## Homo sapiens CHAF1A Chromatin assembly factor 1 subunit A (entries 1 to 292 of 585)

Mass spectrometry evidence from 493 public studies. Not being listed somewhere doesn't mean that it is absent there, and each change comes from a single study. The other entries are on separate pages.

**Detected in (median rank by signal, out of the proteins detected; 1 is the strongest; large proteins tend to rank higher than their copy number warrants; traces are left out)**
RC-K8 cells [rank 770 of 7800 (1 study)]
embryoid bodies [rank 880 of 7200 (1 study)]
NALM-6 cells [rank 1000 of 8100 (1 study)]
Flp-In T-REx 293 cells [rank 1000 of 8300 (1 study)]
MAST109 cells [rank 1300 of 8700 (1 study)]
Mast97 cells [rank 1400 of 8700 (1 study)]
MOLT-4 cells [rank 1200 of 5600 (2 studies, 1100 to 1300)]
KBM-7 cells [rank 1400 of 7500 (1 study)]
KCNR cells [rank 1600 of 8700 (1 study)]
fibroblasts (Homo sapiens with Murine respirovirus) [rank 1500 of 7300 (1 study)]
SNU-C5 cells (Homo sapiens with Escherichia coli) [rank 1700 of 9100 (1 study)]
T-ALL cells [rank 1600 of 7500 (1 study)]
SNU-C5 cells [rank 1600 of 8000 (1 study)]
D283 Med cells [rank 1800 of 9600 (1 study)]
LM2 cells [rank 1700 of 7400 (1 study)]
embryonic stem cells [rank 1700 of 7200 (5 studies, 1100 to 3100)]
MEL202 R625G-DEG cells [rank 1700 of 7900 (1 study)]
293T cells [rank 1700 of 7600 (1 study)]
293T cells (Homo sapiens with Severe acute respiratory syndrome coronavirus 2) [rank 1800 of 7600 (1 study)]
1BR3-hTERT cells [rank 1800 of 7400 (1 study)]
NCI-H929 cells [rank 1900 of 8500 (1 study)]
OMM2.3 cells [rank 1200 of 3300 (1 study)]
UT-7 cells [rank 1600 of 5900 (1 study)]
A2780 cells [rank 1800 of 7600 (2 studies, 1100 to 2600)]
K029A cells [rank 1700 of 6600 (1 study)]
AMO-1 cells [rank 1100 of 2600 (1 study)]
SUM159PT cells [rank 1700 of 6400 (3 studies, 1200 to 3300)]
TEX cells [rank 1800 of 6800 (1 study)]
OCI-Ly1 cells [rank 1900 of 7900 (1 study)]
JJN-3 cells [rank 2000 of 8400 (1 study)]
Flp-In 293 cells [rank 1900 of 7700 (1 study)]
SEM cells [rank 2000 of 8100 (1 study)]
SK-N-BE(2) cells (Homo sapiens with Human alphaherpesvirus 3) [rank 1600 of 5600 (1 study)]
ovarian clear cell carcinoma cells [rank 1700 of 6100 (1 study)]
T2 cells [rank 1600 of 4700 (1 study)]
OV231 cells [rank 2000 of 7200 (1 study)]
Huh7 cells (Homo sapiens with Severe acute respiratory syndrome coronavirus 2) [rank 2100 of 7600 (1 study)]
fibroblasts (Homo sapiens with Human betaherpesvirus 5) [rank 2000 of 6900 (1 study)]
KM12 cells [rank 2000 of 6700 (1 study)]
HAP1 cells [rank 2100 of 7100 (11 studies, middle half 1400 to 2500)]
HMC3 cells [rank 2200 of 8100 (2 studies, 1400 to 3100)]
SUP-T1 cells [rank 1400 of 3100 (1 study)]
HT-1080 cells [rank 2300 of 8200 (3 studies, 2200 to 2400)]
low-grade serous ovarian cancer cells [rank 1500 of 3400 (1 study)]
U937 cells [rank 1900 of 5800 (5 studies, 1600 to 2700)]
HEK293 cells [rank 2100 of 6900 (35 studies, middle half 1800 to 2600)]
neural progenitor cells [rank 2200 of 7300 (3 studies, 2000 to 3200)]
HEK293 Flp-In cells [rank 2400 of 8400 (1 study)]
U1 cells (Homo sapiens with Human immunodeficiency virus 1) [rank 2100 of 6400 (1 study)]
1321N1 cells [rank 2700 of 11000 (1 study)]
T-REx-293 cells [rank 2200 of 7100 (2 studies, 2100 to 2200)]
SNU-423 cells [rank 2200 of 6600 (1 study)]
Huh7 cells (Homo sapiens with MERS coronavirus) [rank 2300 of 6900 (1 study)]
PEO1 cells [rank 2200 of 6300 (1 study)]
iPSC-derived macrophages [rank 2700 of 9100 (1 study)]
OCI-AML5 cells [rank 2200 of 5900 (1 study)]
glioma stem cells [rank 2400 of 7000 (3 studies, 2200 to 4400)]
KG-1a cells [rank 2200 of 6000 (1 study)]
cancer cell lines [rank 2400 of 6900 (2 studies, 1400 to 3400)]
induced pluripotent stem cells [rank 2500 of 7700 (14 studies, middle half 2200 to 3100)]
HPB-ALL cells [rank 1600 of 3200 (1 study)]
CD4+ T cells [rank 2600 of 7700 (2 studies, 2200 to 3000)]
renal proximal tubular epithelial cells (Homo sapiens with BK polyomavirus) [rank 2500 of 7500 (1 study)]
RS4;11 cells [rank 2200 of 5800 (1 study)]
N/TERT-1 keratinocytes [rank 2500 of 6900 (1 study)]
RKO cells [rank 2300 of 5900 (7 studies, 1100 to 3900)]
iPSC-derived neurons [rank 2500 of 6900 (3 studies, 2300 to 4100)]
HEK293T cells [rank 2400 of 6100 (28 studies, middle half 1600 to 2700)]
NCI-H23 cells [rank 2400 of 6100 (2 studies, 2200 to 2500)]
KARPAS-45 cells [rank 1800 of 3400 (1 study)]
fibroblasts [rank 2600 of 7300 (3 studies, 1500 to 3100)]
iPSC-derived cardiomyocytes [rank 2900 of 8600 (2 studies, 2400 to 3300)]
hESC-derived organoids [rank 2600 of 7200 (1 study)]
THP-1 cells [rank 2400 of 6000 (10 studies, middle half 1900 to 2600)]
UM-UC-3 cells [rank 2200 of 5200 (1 study)]
MRC-5 cells [rank 1800 of 3500 (1 study)]
PL-21 cells [rank 2300 of 5700 (1 study)]
RPMI-8226 cells [rank 2400 of 6200 (2 studies, 2000 to 2900)]
Hep3B2.1-7 cells [rank 2500 of 6600 (1 study)]
EOL-1 cells [rank 2400 of 5900 (1 study)]
P12-ICHIKAWA cells [rank 1800 of 3300 (1 study)]
MIA PaCa-2 cells [rank 2500 of 6100 (5 studies, 2300 to 2900)]
glioblastoma cells [rank 2300 of 5400 (2 studies, 2200 to 2500)]
MM.1S cells [rank 2600 of 6800 (5 studies, 870 to 3100)]
BT-20 cells [rank 2900 of 8100 (1 study)]
K562 cells [rank 2600 of 6500 (18 studies, middle half 2000 to 3400)]
ML-2 cells [rank 2500 of 5800 (1 study)]
Huh7 cells (Homo sapiens with SARS coronavirus) [rank 2600 of 6500 (1 study)]
ALL-SIL cells [rank 1900 of 3300 (1 study)]
AC16 cells (Homo sapiens with Severe acute respiratory syndrome coronavirus 2) [rank 2200 of 4400 (1 study)]
Jurkat cells [rank 2600 of 6500 (13 studies, middle half 1900 to 3400)]
PLB-985 cells [rank 2500 of 5900 (1 study)]
HCT116 cells [rank 2600 of 6000 (21 studies, middle half 1600 to 2800)]
OCI-AML3 cells [rank 2400 of 5200 (2 studies, 2100 to 2700)]
HFFF-TERT fibroblasts (Homo sapiens with human cytomegalovirus) [rank 2800 of 7300 (1 study)]
BeWo b30 cells [rank 2100 of 4000 (1 study)]
SF188 cells [rank 1800 of 2800 (1 study)]
Merkel cell carcinoma xenograft tumor (Homo sapiens with Mus musculus) [rank 3500 of 11000 (1 study)]
renal proximal tubular epithelial cells [rank 2900 of 7500 (1 study)]
LOUCY cells [rank 2000 of 3600 (1 study)]
C-28/I2 cells [rank 2100 of 3800 (1 study)]
22Rv1 cells [rank 2500 of 5500 (4 studies, 1500 to 2700)]
A549-hACE2 cells (Homo sapiens with Severe acute respiratory syndrome coronavirus 2) [rank 2700 of 6700 (1 study)]
CCRF-CEM cells [rank 2000 of 3600 (1 study)]
451Lu cells [rank 2100 of 4000 (1 study)]
OCI-AML2 cells [rank 2400 of 5200 (2 studies, 2200 to 2600)]
GP2d cells [rank 2600 of 6200 (1 study)]
COR-L24 cells [rank 3100 of 8500 (1 study)]
TIG-3 cells [rank 2800 of 6700 (1 study)]
urothelial cells (Homo sapiens with BK polyomavirus) [rank 3000 of 7500 (1 study)]
QBI-293 cells [rank 2900 of 7000 (1 study)]
A375 cells [rank 2800 of 6400 (8 studies, middle half 2300 to 3100)]
Kasumi-1 cells [rank 2500 of 5200 (2 studies, 2100 to 3000)]
LS180 cells [rank 3700 of 11000 (1 study)]
SIG-M5 cells [rank 2700 of 5800 (1 study)]
U2OS cells [rank 3100 of 7400 (9 studies, middle half 2200 to 3300)]
prostate cancer cells [rank 3500 of 9600 (1 study)]
cultured breast cell line [rank 3000 of 6900 (1 study)]
acute myeloid leukemia cells [rank 2300 of 4300 (1 study)]
cultured cancer cells [rank 3300 of 8300 (1 study)]
Ewing sarcoma xenograft tumors (Homo sapiens with Mus musculus) [rank 2700 of 5600 (1 study)]
SKOV3-IP1 cells [rank 2900 of 6300 (1 study)]
LNCaP AI cells [rank 3000 of 6700 (1 study)]
Ewing sarcoma cells [rank 3100 of 7300 (1 study)]
OVCAR-8 cells [rank 2900 of 6300 (2 studies, 1600 to 4200)]
pancreatic cancer cells [rank 3000 of 7000 (2 studies, 2900 to 3200)]
Ishikawa cells [rank 3000 of 6800 (1 study)]
HD-MB03 cells [rank 2400 of 4300 (2 studies, 2200 to 2600)]
foreskin fibroblasts [rank 3100 of 7200 (1 study)]
H9 embryonic stem cells [rank 2500 of 4600 (1 study)]
iPS cells [rank 3100 of 7100 (2 studies, 2800 to 3400)]
SCaBER cells [rank 2700 of 5400 (1 study)]
MelJuSo cells [rank 3000 of 6700 (1 study)]
SK-N-BE(2) cells [rank 3000 of 6600 (2 studies, 1600 to 4300)]
DAOY cells [rank 3100 of 7000 (1 study)]
EA.hy926 cells [rank 3300 of 7900 (2 studies, 3100 to 3500)]
SK-MEL-28 cells [rank 3800 of 11000 (1 study)]
MDA-MB-468 cells [rank 3400 of 8800 (2 studies)]
A431 cells [rank 3300 of 8000 (2 studies, 1900 to 4700)]
MEG-01 cells [rank 3200 of 7400 (1 study)]
A549-hACE2 cells [rank 3000 of 6700 (1 study)]
OV81.2 cells [rank 3100 of 7200 (1 study)]
PEER cells [rank 2200 of 3400 (1 study)]
urothelial cells [rank 3200 of 7500 (1 study)]
Ramos cells [rank 2800 of 5500 (4 studies, 1900 to 3200)]
Mono-Mac-6 cells [rank 2900 of 6000 (1 study)]
pluripotent stem cells [rank 2800 of 5600 (1 study)]
KG-1 cells [rank 2900 of 6000 (1 study)]
MOLT-16 cells [rank 2200 of 3400 (1 study)]
SKM-1 cells [rank 2900 of 6000 (1 study)]
colon cancer cells [rank 3000 of 6100 (1 study)]
HEL92.1.7 cells [rank 2900 of 5800 (1 study)]
SK-MEL-2 cells [rank 3100 of 6600 (1 study)]
MD55A3 cells [rank 3300 of 7700 (1 study)]
SK-MEL-239 cells [rank 2600 of 4700 (1 study)]
HLE-B3 cells [rank 2600 of 4600 (1 study)]
KYSE-270 cells [rank 3500 of 8300 (1 study)]
LUHMES cells [rank 2600 of 4700 (2 studies, 2200 to 3000)]
NB4 cells [rank 3000 of 6000 (1 study)]
HL-60 cells [rank 2900 of 5700 (3 studies, 1400 to 3200)]
A549 cells (Homo sapiens with Influenza B virus) [rank 2800 of 5300 (1 study)]
SK-OV-3 cells [rank 2400 of 3900 (1 study)]
RH36 cells [rank 2500 of 4300 (1 study)]
A549 cells (Homo sapiens with Human adenovirus C serotype 5) [rank 2900 of 5600 (1 study)]
Huh7 cells [rank 3400 of 7500 (8 studies, middle half 2500 to 3700)]
CHME3 cells [rank 2400 of 3800 (1 study)]
A549 cells (Homo sapiens with Influenza A virus) [rank 3600 of 8600 (3 studies, 3600 to 5900)]
THP-1 cells (Homo sapiens with Semliki Forest virus) [rank 2800 of 4900 (1 study)]
MM6 cells [rank 3000 of 5900 (1 study)]
hematopoietic stem cells [rank 2300 of 3500 (1 study)]
A549-ACE2 cells (Homo sapiens with Severe acute respiratory syndrome coronavirus 2) [rank 3000 of 5700 (2 studies, 2600 to 3400)]
SW620 cells [rank 3400 of 7200 (2 studies, 2600 to 4100)]
gastric cancer cell lines [rank 3400 of 7500 (1 study)]
LP-1 cells [rank 3600 of 8100 (1 study)]
MOLM-13 cells [rank 3500 of 7600 (2 studies, 3000 to 3900)]
HaCaT cells [rank 3600 of 8400 (3 studies, 3500 to 5200)]
Caco-2 cells (Homo sapiens with Severe acute respiratory syndrome coronavirus 2) [rank 2800 of 4900 (3 studies, 2600 to 4900)]
SU.86.86 cells [rank 3600 of 7900 (1 study)]
A549-ACE2 cells [rank 3100 of 5700 (2 studies, 2700 to 3400)]
OPM-2 cells [rank 3600 of 8100 (1 study)]
BT-549 cells [rank 3500 of 7200 (2 studies, 2400 to 4500)]
HEL cells [rank 3000 of 5500 (1 study)]
CD8+ CAR-T cells [rank 3300 of 6400 (1 study)]
NCI-H1568 cells [rank 3500 of 7200 (1 study)]
H460 cells [rank 3300 of 6500 (1 study)]
HSMM-C3 cells [rank 2600 of 4100 (1 study)]
SW1990 cells [rank 3500 of 7000 (1 study)]
ME-1 cells [rank 3200 of 5800 (1 study)]
143B cells [rank 2800 of 4500 (1 study)]
SD-1 cells [rank 3200 of 5700 (1 study)]
SH-SY5Y cells [rank 3800 of 8000 (10 studies, middle half 2600 to 4400)]
pericytes (Homo sapiens with Human immunodeficiency virus 1 with Severe acute respiratory syndrome coronavirus 2) [rank 3400 of 6500 (1 study)]
LS174T cells [rank 3300 of 6000 (1 study)]
MV4-11 cells [rank 3400 of 6300 (6 studies, 1300 to 4000)]
HUVEC-CS cells [rank 3300 of 5900 (1 study)]
OVCAR-3 cells [rank 4000 of 8700 (2 studies, 3100 to 4800)]
iPSC-derived cardiac cells [rank 3500 of 6800 (1 study)]
hTERT RPE-1 cells [rank 3800 of 7800 (2 studies, 3400 to 4100)]
telencephalic organoids [rank 3300 of 5900 (1 study)]
HFFF2 cells (Homo sapiens with Human betaherpesvirus 5) [rank 3600 of 6800 (1 study)]
SW480 cells [rank 3700 of 7200 (6 studies, 1400 to 4700)]
A375R cells [rank 3300 of 5600 (1 study)]
PANC-1 cells [rank 3700 of 7200 (4 studies, 2900 to 4000)]
NB1 cells [rank 4000 of 8300 (2 studies, 3200 to 4700)]
MDA-MB-231 cells [rank 3600 of 6800 (10 studies, middle half 2900 to 4800)]
Burkitt lymphoma tumor [rank 3000 of 4900 (1 study)]
colorectal tumor [rank 4400 of 10000 (1 study)]
pericytes (Homo sapiens with Severe acute respiratory syndrome coronavirus 2) [rank 3600 of 6500 (1 study)]
MCF-7 cells [rank 3900 of 7900 (8 studies, middle half 2900 to 4500)]
DKFZ-BT66 cells [rank 3400 of 5700 (1 study)]
colorectal cancer organoids [rank 3500 of 6200 (1 study)]
WM239A cells [rank 3800 of 7200 (1 study)]
A673 cells [rank 3400 of 5900 (2 studies, 2500 to 4400)]
AsPC-1 cells [rank 3700 of 6700 (1 study)]
GAMG cells [rank 3800 of 7000 (2 studies, 3700 to 3800)]
EGI-1 cells [rank 3400 of 5800 (1 study)]
neural stem cells [rank 4100 of 8400 (2 studies, 2400 to 5900)]
iPSC-derived neuronal cells [rank 4000 of 7600 (1 study)]
mammary epithelial and breast cancer cell lines [rank 3000 of 4300 (1 study)]
A549 cells (Homo sapiens with Simian adenovirus Y25 with Severe acute respiratory syndrome coronavirus 2) [rank 3600 of 6400 (1 study)]
A-498 cells [rank 3900 of 7400 (1 study)]
iPSC-derived cardiomyocyte differentiation culture [rank 3000 of 4400 (1 study)]
TT cells [rank 4100 of 8100 (1 study)]
HaCaT cells (Homo sapiens with Human alphaherpesvirus 1) [rank 3500 of 5800 (1 study)]
HT-29 cells [rank 4200 of 8300 (4 studies, 1900 to 5800)]
BJ-5ta cells [rank 3700 of 6400 (1 study)]
stem cell-derived cerebral organoids [rank 3500 of 5600 (1 study)]
VL-17A cells [rank 3700 of 6100 (1 study)]
bladder cancer cell lines [rank 3300 of 4900 (1 study)]
JeKo-1 cells [rank 3500 of 5500 (1 study)]
HPAC cells [rank 3700 of 6100 (1 study)]
T24 cells [rank 4200 of 7700 (2 studies, 3800 to 4500)]
HepG2 cells [rank 4300 of 8200 (9 studies, middle half 3700 to 5000)]
NT2-D1 cells [rank 3400 of 5000 (1 study)]
BE(2)-C cells [rank 4100 of 7400 (1 study)]
LS1034 cells [rank 4200 of 7900 (1 study)]
SET-2 cells [rank 3700 of 5900 (1 study)]
AC16 cells [rank 3800 of 6500 (2 studies, 3500 to 4200)]
Caco-2 cells [rank 3700 of 5900 (2 studies, 2600 to 4800)]
DLD-1 cells [rank 4600 of 8900 (3 studies, 1500 to 4700)]
cerebral organoids [rank 3500 of 5400 (1 study)]
DKFZ-BT40 cells [rank 3700 of 5600 (1 study)]
A549 cells [rank 4200 of 7400 (14 studies, middle half 3400 to 4700)]
CD4+ CAR-T cells [rank 3500 of 5100 (1 study)]
trophectoderm-like cells [rank 4500 of 8600 (1 study)]
LM3 cells [rank 3600 of 5300 (1 study)]
2-cell embryo [rank 3900 of 6100 (1 study)]
giant cell tumor of bone cells [rank 4200 of 7000 (1 study)]
H4 cells [rank 3600 of 5100 (1 study)]
MDA-MB-231-LM2 cells [rank 3700 of 5600 (1 study)]
aortic smooth muscle cells [rank 3700 of 5300 (1 study)]
SK-MEL-147 cells [rank 4500 of 8000 (1 study)]
osteosarcoma cells [rank 4300 of 7100 (1 study)]
NCI-H1975 cells [rank 4500 of 7900 (1 study)]
OECM-1 cells [rank 4200 of 6700 (1 study)]
U-87 MG cells [rank 4500 of 7900 (2 studies, 4200 to 4900)]
NCI-H660 cells [rank 5000 of 9500 (1 study)]
mesenchymal stem cells [rank 4000 of 6300 (1 study)]
NCI-H292 cells [rank 4000 of 6000 (1 study)]
induced neurons [rank 4600 of 8100 (2 studies, 4100 to 5200)]
HCCLM3 cells [rank 4000 of 5800 (1 study)]
BLM cells [rank 4600 of 7700 (1 study)]
LNCaP cells [rank 4300 of 6700 (3 studies, 4200 to 4600)]
LPS141 cells [rank 4300 of 6600 (1 study)]
HFFF-TERT fibroblasts (Homo sapiens with Human betaherpesvirus 5) [rank 4700 of 7800 (1 study)]
iPSC-derived midbrain progenitor cells [rank 4400 of 6700 (1 study)]
melanoma cells [rank 4600 of 7400 (1 study)]
cancer-associated fibroblasts [rank 4300 of 6400 (1 study)]
Calu-3 cells [rank 4600 of 7400 (1 study)]
MFM223 and MDA-MB-231 cells [rank 4500 of 6900 (1 study)]
MCF10A cells [rank 5000 of 8400 (2 studies, 3900 to 6100)]
iPSC-derived neural cells [rank 5000 of 8300 (1 study)]
lymphoma cell lines [rank 5300 of 9100 (1 study)]
mesangial cells [rank 4600 of 6800 (1 study)]
pericytes [rank 4500 of 6500 (1 study)]
SW1463 cells [rank 5300 of 8600 (1 study)]
NCI-H2030 cells [rank 5100 of 7900 (1 study)]
CD34+ hematopoietic stem/progenitor cells [rank 4800 of 7000 (1 study)]
HMy2.C1R cells [rank 5100 of 7700 (1 study)]
cholangiocytes [rank 5000 of 7500 (1 study)]
EBC-1 cells [rank 4900 of 7100 (1 study)]
PC-3 cells [rank 5100 of 7600 (3 studies, 4100 to 5100)]
MCF7 and T47D cells [rank 5100 of 7400 (1 study)]
lentoid bodies [rank 5500 of 8700 (1 study)]
ARPE-19 cells [rank 5400 of 8300 (1 study)]
Calu-3 cells (Homo sapiens with Severe acute respiratory syndrome coronavirus 2) [rank 5200 of 7400 (1 study)]
iPSC-derived astrocytes (Homo sapiens with JC polyomavirus) [rank 5300 of 7600 (1 study)]
mobilized peripheral blood CD34+ cells [rank 5700 of 8300 (1 study)]

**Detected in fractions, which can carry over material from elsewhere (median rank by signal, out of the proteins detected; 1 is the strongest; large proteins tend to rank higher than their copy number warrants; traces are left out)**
fibroblasts, nucleus (Homo sapiens with Murine respirovirus) [rank 590 of 6600 (1 study)]
fibroblasts, nucleus [rank 600 of 6600 (1 study)]
HEK293 cells, chromatin [rank 640 of 4500 (1 study)]
Huh7 cells, nucleus [rank 650 of 4200 (1 study)]